APOM Apolipoprotein M, Macaca mulatta [F7CSV4]

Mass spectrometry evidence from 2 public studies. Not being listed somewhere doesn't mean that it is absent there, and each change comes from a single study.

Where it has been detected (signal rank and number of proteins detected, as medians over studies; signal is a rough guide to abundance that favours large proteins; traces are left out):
* femoral vein — no. 1600 of 3300 (1 study)
* kidney — no. 2200 of 5900 (1 study)
* ovary — no. 2300 of 4400 (1 study)
* femoral artery — no. 2400 of 3500 (1 study)
* liver — no. 3000 of 4900 (1 study)
* adrenal gland — no. 4100 of 7100 (1 study)
* stomach — no. 4600 of 6600 (1 study)

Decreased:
* gestation day 135 vs day 85, in albumin-depleted amniotic fluid from pregnant rhesus macaques: 1.6x (n=7)